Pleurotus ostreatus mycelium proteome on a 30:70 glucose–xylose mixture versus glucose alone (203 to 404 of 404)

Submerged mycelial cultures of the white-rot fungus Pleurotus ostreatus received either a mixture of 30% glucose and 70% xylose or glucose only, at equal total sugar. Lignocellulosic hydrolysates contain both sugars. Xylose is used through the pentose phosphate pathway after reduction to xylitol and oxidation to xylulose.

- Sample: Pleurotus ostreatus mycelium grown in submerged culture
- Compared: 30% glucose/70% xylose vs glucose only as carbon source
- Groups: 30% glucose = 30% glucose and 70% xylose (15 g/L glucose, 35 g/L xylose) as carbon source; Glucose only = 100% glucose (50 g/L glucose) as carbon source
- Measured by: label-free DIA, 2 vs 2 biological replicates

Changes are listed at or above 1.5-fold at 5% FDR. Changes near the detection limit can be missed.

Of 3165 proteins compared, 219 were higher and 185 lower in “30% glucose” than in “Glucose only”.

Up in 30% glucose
- PLEOSDRAFT_1089338 (Malate synthase) | 1.8-fold, 2/2 agree
- PLEOSDRAFT_1029614 (Fork-head domain-containing protein) | 1.8-fold, 2/2 agree
- PLEOSDRAFT_1031458 (FAD/NAD(P)-binding domain-containing protein) | 1.8-fold, 2/2 agree
- PLEOSDRAFT_1056786 (Mitochondrial carrier) | 1.8-fold, 2/2 agree
- SDH4 (Succinate dehydrogenase [ubiquinone] cytochrome b small subunit) | 1.8-fold, 2/2 agree
- PLEOSDRAFT_1024934 (Ribonucloprotein) | 1.8-fold, 2/2 agree
- PLEOSDRAFT_1088056 (Acetyl-CoA hydrolase) | 1.8-fold, 2/2 agree
- PLEOSDRAFT_1063965 (3-isopropylmalate dehydratase) | 1.8-fold, 2/2 agree
- PLEOSDRAFT_1027457 (DENN domain-containing protein) | 1.8-fold, 2/2 agree
- PLEOSDRAFT_1037384 (WLM-domain-containing protein) | 1.8-fold, 2/2 agree
- PLEOSDRAFT_1093639 (NAD(P)-binding protein) | 1.8-fold, 2/2 agree
- PLEOSDRAFT_1114477 (NTP_transf_9 domain-containing protein) | 1.8-fold, 2/2 agree
- PLEOSDRAFT_1102997 (Hydroxyacid-oxoacid transhydrogenase) | 1.8-fold, 2/2 agree
- PLEOSDRAFT_1095804 (Zinc finger, CCCH-type) | 1.8-fold, 2/2 agree
- PLEOSDRAFT_53109 (DNA_mis_repair domain-containing protein) | 1.8-fold, 2/2 agree
- PLEOSDRAFT_1063234 (CENP-V/GFA domain-containing protein) | 1.8-fold, 2/2 agree
- PLEOSDRAFT_1057122 (Glycoside hydrolase family 79 protein) | 1.8-fold, 2/2 agree
- PLEOSDRAFT_1093620 (ULP_PROTEASE domain-containing protein) | 1.7-fold, 2/2 agree
- PLEOSDRAFT_1088534 (Protein priA) | 1.7-fold, 2/2 agree
- PLEOSDRAFT_61656 (Ubiquitin carboxyl-terminal hydrolase) | 1.7-fold, 2/2 agree
- PLEOSDRAFT_174572 (THUMP domain-containing protein) | 1.7-fold, 2/2 agree
- PLEOSDRAFT_1088650 (UBC core domain-containing protein) | 1.7-fold, 2/2 agree
- PLEOSDRAFT_34588 (Aldo_ket_red domain-containing protein) | 1.7-fold, 2/2 agree
- PLEOSDRAFT_1035043 (Mitochondrial ATPase complex subunit ATP10) | 1.7-fold, 2/2 agree
- PLEOSDRAFT_1063268 (PKS_ER domain-containing protein) | 1.7-fold, 2/2 agree
- PLEOSDRAFT_1091892 (PKS_ER domain-containing protein) | 1.7-fold, 2/2 agree
- PLEOSDRAFT_1014657 (2,5-diamino-6-ribosylamino-4(3H)-pyrimidinone 5'-phosphate reductase) | 1.7-fold, 2/2 agree
- PLEOSDRAFT_1033736 (Protein transport protein sec16) | 1.7-fold, 2/2 agree
- PLEOSDRAFT_1087559 (GPI-anchored domain-containing protein) | 1.7-fold, 2/2 agree
- PLEOSDRAFT_1087553 (GMC_OxRdtase_N domain-containing protein) | 1.7-fold, 2/2 agree
- PLEOSDRAFT_1093866 (Copper radical oxidase) | 1.7-fold, 2/2 agree
- PLEOSDRAFT_1091679 (GAE domain-containing protein) | 1.7-fold, 2/2 agree
- PLEOSDRAFT_1112402 (Protein phosphatase inhibitor 2) | 1.7-fold, 2/2 agree
- PLEOSDRAFT_1093407 (MFS domain-containing protein) | 1.7-fold, 2/2 agree
- PLEOSDRAFT_1090836 (Synaptobrevin homolog YKT6) | 1.7-fold, 2/2 agree
- PLEOSDRAFT_157270 (SH3 domain-containing protein) | 1.7-fold, 2/2 agree
- PLEOSDRAFT_1058708 (Abhydrolase_3 domain-containing protein) | 1.7-fold, 2/2 agree
- PLEOSDRAFT_1050631 (Pyr_redox_2 domain-containing protein) | 1.7-fold, 2/2 agree
- PLEOSDRAFT_1092710 (PPR_long domain-containing protein) | 1.7-fold, 2/2 agree
- PLEOSDRAFT_1102869 (IF3_C domain-containing protein) | 1.7-fold, 2/2 agree
- PLEOSDRAFT_1089888 (Peptidase A1 domain-containing protein) | 1.7-fold, 2/2 agree
- PLEOSDRAFT_35990 (PAP-associated domain-containing protein) | 1.7-fold, 2/2 agree
- PLEOSDRAFT_53073 (Aldo_ket_red domain-containing protein) | 1.7-fold, 2/2 agree
- KAE1 (tRNA N6-adenosine threonylcarbamoyltransferase) | 1.7-fold, 2/2 agree
- PLEOSDRAFT_1051577 (Polysacc_synt_4 domain-containing protein) | 1.7-fold, 2/2 agree
- PLEOSDRAFT_1110825 (Polysaccharide lyase family 14 protein) | 1.6-fold, 2/2 agree
- PLEOSDRAFT_156657 (DJ-1_PfpI domain-containing protein) | 1.6-fold, 2/2 agree
- PLEOSDRAFT_1060792 (PKS_ER domain-containing protein) | 1.6-fold, 2/2 agree
- PLEOSDRAFT_1075103 (Pal1-domain-containing protein) | 1.6-fold, 2/2 agree
- PLEOSDRAFT_52152 (E2 ubiquitin-conjugating enzyme) | 1.6-fold, 2/2 agree
- PLEOSDRAFT_1090134 (SET domain-containing protein) | 1.6-fold, 2/2 agree
- PLEOSDRAFT_1060777 (Fe2OG dioxygenase domain-containing protein) | 1.6-fold, 2/2 agree
- PLEOSDRAFT_1038450 (Cytochrome c oxidase assembly factor 3) | 1.6-fold, 2/2 agree
- PLEOSDRAFT_1083150 (PUB domain-containing protein) | 1.6-fold, 2/2 agree
- PLEOSDRAFT_1102329 (NADH-cytochrome b5 reductase) | 1.6-fold, 2/2 agree
- PLEOSDRAFT_1052722 (PLCXc domain-containing protein) | 1.6-fold, 2/2 agree
- PLEOSDRAFT_154709 (NAD(P)-binding protein) | 1.6-fold, 2/2 agree
- PLEOSDRAFT_1105392 (Lipase_3 domain-containing protein) | 1.6-fold, 2/2 agree
- PLEOSDRAFT_175834 (PKS_ER domain-containing protein) | 1.6-fold, 2/2 agree
- PLEOSDRAFT_172616 (Alcohol oxidase) | 1.6-fold, 2/2 agree
- PLEOSDRAFT_1061383 (HTH cro/C1-type domain-containing protein) | 1.6-fold, 2/2 agree
- PLEOSDRAFT_1061672 (DUF1014-domain-containing protein) | 1.6-fold, 2/2 agree
- PLEOSDRAFT_1058132 (Peptidase A1 domain-containing protein) | 1.6-fold, 2/2 agree
- PLEOSDRAFT_1049799 (NAD(P)-binding protein) | 1.6-fold, 2/2 agree
- PLEOSDRAFT_1062349 (Shwachman-Bodian-diamond syndrome protein) | 1.6-fold, 2/2 agree
- PLEOSDRAFT_40761 (NAD-specific glutamate dehydrogenase) | 1.6-fold, 2/2 agree
- PLEOSDRAFT_155703 (Membrane-associated proteins in eicosanoid and glutathione metabolism) | 1.6-fold, 2/2 agree
- PLEOSDRAFT_1088955 (Coiled-coil domain-containing protein 58) | 1.6-fold, 2/2 agree
- PLEOSDRAFT_1052049 (Aspartate aminotransferase) | 1.6-fold, 2/2 agree
- PLEOSDRAFT_175713 (NADH dehydrogenase [ubiquinone] 1 alpha subcomplex subunit 11) | 1.6-fold, 2/2 agree
- PLEOSDRAFT_1069543 (ADK_lid domain-containing protein) | 1.6-fold, 2/2 agree
- PLEOSDRAFT_158506 (Aldo_ket_red domain-containing protein) | 1.6-fold, 2/2 agree
- PLEOSDRAFT_1112906 (Nuclear polyadenylated RNA-binding protein NAB2) | 1.6-fold, 2/2 agree
- PLEOSDRAFT_1091136 (Acetyl-coenzyme A synthetase) | 1.6-fold, 2/2 agree
- PLEOSDRAFT_155757 (Pyr_redox_2 domain-containing protein) | 1.6-fold, 2/2 agree
- PLEOSDRAFT_1054608 (Glutaredoxin domain-containing protein) | 1.6-fold, 2/2 agree
- PLEOSDRAFT_1094158 (Voltage-dependent ion-selective channel) | 1.6-fold, 2/2 agree
- PLEOSDRAFT_1057387 (Transmembrane proteins 14C-domain-containing protein) | 1.6-fold, 2/2 agree
- PLEOSDRAFT_1071767 (Alanine--glyoxylate transaminase) | 1.6-fold, 2/2 agree
- QCR8 (Cytochrome b-c1 complex subunit 8) | 1.6-fold, 2/2 agree
- SDH3 (Cytochrome b subunit of succinate dehydrogenase SDH3) | 1.6-fold, 2/2 agree
- PLEOSDRAFT_1087809 (UBC core domain-containing protein) | 1.6-fold, 2/2 agree
- PLEOSDRAFT_1057179 (Protein kinase domain-containing protein) | 1.6-fold, 2/2 agree
- PLEOSDRAFT_1034023 (Aldo_ket_red domain-containing protein) | 1.6-fold, 2/2 agree
- PLEOSDRAFT_1080037 (PLC-like phosphodiesterase) | 1.6-fold, 2/2 agree
- PLEOSDRAFT_1111906 (Alpha/beta-hydrolase) | 1.6-fold, 2/2 agree
- PLEOSDRAFT_1079235 (FAD_binding_3 domain-containing protein) | 1.6-fold, 2/2 agree
- PLEOSDRAFT_1097392 (Glycerol kinase) | 1.6-fold, 2/2 agree
- PLEOSDRAFT_1109490 (J domain-containing protein) | 1.6-fold, 2/2 agree
- PLEOSDRAFT_1067310 (6PF2K domain-containing protein) | 1.6-fold, 2/2 agree
- PLEOSDRAFT_1042388 (ABC transporter permease) | 1.5-fold, 2/2 agree
- PLEOSDRAFT_34805 (Non-ribosomal peptide synthetase) | 1.5-fold, 2/2 agree
- PLEOSDRAFT_153159 (RRM domain-containing protein) | 1.5-fold, 2/2 agree
- PLEOSDRAFT_1093287 (Putative NUZM, NADH-ubiquinone oxidoreductase 21.3 kDa subunit) | 1.5-fold, 2/2 agree
- PLEOSDRAFT_1047343 (Dynamin_M domain-containing protein) | 1.5-fold, 2/2 agree
- PLEOSDRAFT_1096284 (TauD domain-containing protein) | 1.5-fold, 2/2 agree
- PLEOSDRAFT_1110870 (FAD/NAD(P)-binding domain-containing protein) | 1.5-fold, 2/2 agree
- PLEOSDRAFT_1040953 (Glutathione-S-transferase) | 1.5-fold, 2/2 agree
- PLEOSDRAFT_1090711 (Stress protein DDR48) | 1.5-fold, 2/2 agree
- PLEOSDRAFT_1083618 (Rho guanine nucleotide exchange factor scd1) | 1.5-fold, 2/2 agree
- PLEOSDRAFT_185836 (Ribonuclease T(2)) | 1.5-fold, 2/2 agree
- PLEOSDRAFT_1072926 (Protein kinase domain-containing protein) | 1.5-fold, 2/2 agree
- PLEOSDRAFT_153272 (DNA helicase) | 1.5-fold, 2/2 agree
- PLEOSDRAFT_1080979 (Single hybrid motif-containing protein) | 1.5-fold, 2/2 agree
- PLEOSDRAFT_1063993 (Proteasome inhibitor PI31 subunit) | 1.5-fold, 2/2 agree
- PLEOSDRAFT_1074889 (C3H1-type domain-containing protein) | 1.5-fold, 2/2 agree
- PLEOSDRAFT_1054058 (Succinate--CoA ligase) | 1.5-fold, 2/2 agree
- PLEOSDRAFT_1114456 (Pyr_redox_2 domain-containing protein) | 1.5-fold, 2/2 agree
- PLEOSDRAFT_1093313 (Delta-aminolevulinic acid dehydratase) | 1.5-fold, 2/2 agree
- PLEOSDRAFT_1064819 (Acetoacetate-CoA ligase) | 1.5-fold, 2/2 agree
- PLEOSDRAFT_152720 (BHLH domain-containing protein) | 1.5-fold, 2/2 agree
- PLEOSDRAFT_1066595 (Transaldolase) | 1.5-fold, 2/2 agree
- PLEOSDRAFT_28905 (N-acetyltransferase domain-containing protein) | 1.5-fold, 2/2 agree
- PLEOSDRAFT_1043258 (Pantoate--beta-alanine ligase) | 1.5-fold, 2/2 agree
- PLEOSDRAFT_1043291 (Peptide-methionine (R)-S-oxide reductase) | 1.5-fold, 2/2 agree
- PLEOSDRAFT_1090482 (PKS_ER domain-containing protein) | 1.5-fold, 2/2 agree
- PLEOSDRAFT_61715 (2-methylcitrate dehydratase) | 1.5-fold, 2/2 agree

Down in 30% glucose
- PLEOSDRAFT_1060402 (60S ribosomal protein L31) | 1.7-fold, 2/2 agree
- PLEOSDRAFT_1089909 (Ribosomal_L16 domain-containing protein) | 1.7-fold, 2/2 agree
- PLEOSDRAFT_160139 (IgA peptidase M64-domain-containing protein) | 1.7-fold, 2/2 agree
- PLEOSDRAFT_1063138 (BHLH domain-containing protein) | 1.7-fold, 2/2 agree
- PLEOSDRAFT_1066015 (Carboxypeptidase) | 1.7-fold, 2/2 agree
- PLEOSDRAFT_1103725 (DLH domain-containing protein) | 1.7-fold, 2/2 agree
- PLEOSDRAFT_1080922 (Peptidase_M24 domain-containing protein) | 1.7-fold, 2/2 agree
- PLEOSDRAFT_1112178 (NMO domain-containing protein) | 1.7-fold, 2/2 agree
- PLEOSDRAFT_1033113 (MADS-box domain-containing protein) | 1.7-fold, 2/2 agree
- PLEOSDRAFT_38853 (O-fucosyltransferase family protein) | 1.7-fold, 2/2 agree
- PLEOSDRAFT_1053876 (60S ribosomal protein L16) | 1.7-fold, 2/2 agree
- PLEOSDRAFT_1080590 (Secreted protein) | 1.7-fold, 2/2 agree
- PLEOSDRAFT_1114460 (TcdB_toxin_midN domain-containing protein) | 1.7-fold, 2/2 agree
- PLEOSDRAFT_1089421 (40S ribosomal protein S8) | 1.7-fold, 2/2 agree
- PLEOSDRAFT_1055401 (Ribosomal_L18_c domain-containing protein) | 1.7-fold, 2/2 agree
- PLEOSDRAFT_53276 (Glycoside hydrolase family 105 protein) | 1.7-fold, 2/2 agree
- PLEOSDRAFT_1065637 (Glycoside hydrolase family 31 protein) | 1.7-fold, 2/2 agree
- PLEOSDRAFT_1055210 (Aspartyl aminopeptidase) | 1.7-fold, 2/2 agree
- PLEOSDRAFT_1112600 (Minor extracellular protease vpr) | 1.7-fold, 2/2 agree
- PLEOSDRAFT_45648 (CBM_19 domain-containing protein) | 1.7-fold, 2/2 agree
- PLEOSDRAFT_1033008 (DNA damage-binding protein 1) | 1.7-fold, 2/2 agree
- PLEOSDRAFT_1030956 (AA_permease domain-containing protein) | 1.7-fold, 2/2 agree
- PLEOSDRAFT_1094323 (Protein kinase domain-containing protein) | 1.6-fold, 2/2 agree
- PLEOSDRAFT_31133 (M20_dimer domain-containing protein) | 1.6-fold, 2/2 agree
- PLEOSDRAFT_1061445 (PKS_ER domain-containing protein) | 1.6-fold, 2/2 agree
- PLEOSDRAFT_45869 (60S ribosomal protein L44) | 1.6-fold, 2/2 agree
- PLEOSDRAFT_1038239 (60S ribosomal protein L3) | 1.6-fold, 2/2 agree
- PLEOSDRAFT_20196 (Amidase domain-containing protein) | 1.6-fold, 2/2 agree
- PLEOSDRAFT_1088477 (Ribosomal protein L22e) | 1.6-fold, 2/2 agree
- PLEOSDRAFT_1094077 (Ebp2-domain-containing protein) | 1.6-fold, 2/2 agree
- PLEOSDRAFT_176186 (RTA1-domain-containing protein) | 1.6-fold, 2/2 agree
- PLEOSDRAFT_1111350 (Chitinase) | 1.6-fold, 2/2 agree
- PLEOSDRAFT_1055807 (Ribosomal protein) | 1.6-fold, 2/2 agree
- PLEOSDRAFT_1031556 (Glycosyltransferase family 90 protein) | 1.6-fold, 2/2 agree
- PLEOSDRAFT_1048577 (Histone H2A) | 1.6-fold, 2/2 agree
- PLEOSDRAFT_1054562 (40S ribosomal protein S9) | 1.6-fold, 2/2 agree
- PLEOSDRAFT_1097844 (Carbohydrate-binding module family 13 protein) | 1.6-fold, 2/2 agree
- PLEOSDRAFT_1099577 (DUF4604 domain-containing protein) | 1.6-fold, 2/2 agree
- PLEOSDRAFT_1024554 (HpcH_HpaI domain-containing protein) | 1.6-fold, 2/2 agree
- COX6B (Cytochrome c oxidase subunit) | 1.6-fold, 2/2 agree
- PLEOSDRAFT_1093492 (Amidohydro-rel domain-containing protein) | 1.6-fold, 2/2 agree
- PLEOSDRAFT_1114007 (Methyltransf_2 domain-containing protein) | 1.6-fold, 2/2 agree
- PLEOSDRAFT_1062711 (Protein MEMO1) | 1.6-fold, 2/2 agree
- PLEOSDRAFT_1089682 (Subtilase) | 1.6-fold, 2/2 agree
- Pho88-1 (Pho88 superfamily) | 1.6-fold, 2/2 agree
- PLEOSDRAFT_1045574 (Peptidase S28) | 1.6-fold, 2/2 agree
- PLEOSDRAFT_1048024 (Rtt106 domain-containing protein) | 1.6-fold, 2/2 agree
- PLEOSDRAFT_1075035 (DEAD-domain-containing protein) | 1.6-fold, 2/2 agree
- PLEOSDRAFT_1089494 (Ribosomal protein S13) | 1.6-fold, 2/2 agree
- PLEOSDRAFT_1055405 (Peptidase A1 domain-containing protein) | 1.6-fold, 2/2 agree
- PLEOSDRAFT_1090480 (Amino acid permease) | 1.6-fold, 2/2 agree
- PLEOSDRAFT_41896 (Flavodoxin-like domain-containing protein) | 1.6-fold, 2/2 agree
- PLEOSDRAFT_1064969 (Ribosomal_S7 domain-containing protein) | 1.6-fold, 2/2 agree
- PLEOSDRAFT_1098831 (Aryl-alcohol oxidase) | 1.6-fold, 2/2 agree
- PLEOSDRAFT_1071269 (Oxidoreductase) | 1.6-fold, 2/2 agree
- PLEOSDRAFT_1091806 (Ribosomal_S13_N domain-containing protein) | 1.6-fold, 2/2 agree
- PLEOSDRAFT_1077652 (Peptidase S53 domain-containing protein) | 1.6-fold, 2/2 agree
- PLEOSDRAFT_1016789 (50S ribosomal protein L35) | 1.6-fold, 2/2 agree
- PLEOSDRAFT_1081187 (Deuterolysin) | 1.6-fold, 2/2 agree
- PLEOSDRAFT_1037406 (MFS general substrate transporter) | 1.6-fold, 2/2 agree
- PLEOSDRAFT_1032640 (TAP42-like protein) | 1.6-fold, 2/2 agree
- PLEOSDRAFT_1088755 (YjgF-like protein) | 1.6-fold, 2/2 agree
- PLEOSDRAFT_1090792 (Calmodulin) | 1.6-fold, 2/2 agree
- PLEOSDRAFT_1069433 (Reverse transcriptase) | 1.5-fold, 2/2 agree
- PLEOSDRAFT_1088496 (Phosphatidylglycerol/phosphatidylinositol transfer protein) | 1.5-fold, 2/2 agree
- PLEOSDRAFT_1052034 (Nascent polypeptide-associated complex subunit alpha) | 1.5-fold, 2/2 agree
- PLEOSDRAFT_1071657 (DnaJ-X domain-containing protein) | 1.5-fold, 2/2 agree
- PLEOSDRAFT_52778 (AAA family ATPase) | 1.5-fold, 2/2 agree
- PLEOSDRAFT_1060238 (DUF2470 domain-containing protein) | 1.5-fold, 2/2 agree
- PLEOSDRAFT_1114726 (Non-specific serine/threonine protein kinase) | 1.5-fold, 2/2 agree
- PLEOSDRAFT_1090291 (ACB domain-containing protein) | 1.5-fold, 2/2 agree
- PLEOSDRAFT_1047807 (Carboxylic ester hydrolase) | 1.5-fold, 2/2 agree
- PLEOSDRAFT_1020527 (Leo1-like protein) | 1.5-fold, 2/2 agree
- PLEOSDRAFT_172910 (Utp12 domain-containing protein) | 1.5-fold, 2/2 agree
- PLEOSDRAFT_1089409 (Dirigent protein) | 1.5-fold, 2/2 agree
- PLEOSDRAFT_1105639 (WD_REPEATS_REGION domain-containing protein) | 1.5-fold, 2/2 agree
- PLEOSDRAFT_34850 (Non-ribosomal peptide synthetase) | 1.5-fold, 2/2 agree
- PLEOSDRAFT_1090605 (Extracellular serine-rich protein) | 1.5-fold, 2/2 agree
- PLEOSDRAFT_1091124 (Oxidoreductase family protein) | 1.5-fold, 2/2 agree
- PLEOSDRAFT_1090246 (Nudix hydrolase domain-containing protein) | 1.5-fold, 2/2 agree
- PLEOSDRAFT_1112019 (60S ribosomal protein L35) | 1.5-fold, 2/2 agree
- PLEOSDRAFT_4300 (40S ribosomal protein S26) | 1.5-fold, 2/2 agree
- PLEOSDRAFT_1076482 (Glycoside hydrolase family 16 protein) | 1.5-fold, 2/2 agree
- PLEOSDRAFT_1089796 (60S ribosomal protein L11) | 1.5-fold, 2/2 agree
- PLEOSDRAFT_1090510 (Effector protein) | 1.5-fold, 2/2 agree